## 3-Phosphohydroxypyruvic acid

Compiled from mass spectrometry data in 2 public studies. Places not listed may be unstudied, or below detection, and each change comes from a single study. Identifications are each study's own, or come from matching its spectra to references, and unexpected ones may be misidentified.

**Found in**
multiple myeloma cells (Homo sapiens) — 1 study
T cells (Mus musculus) — 1 study

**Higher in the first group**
CD3/CD28-activated OT-1 T cells from mouse splenocytes; E8I-Cre ATF4 transgene expression vs no-Cre control: 6.6-fold (n=4)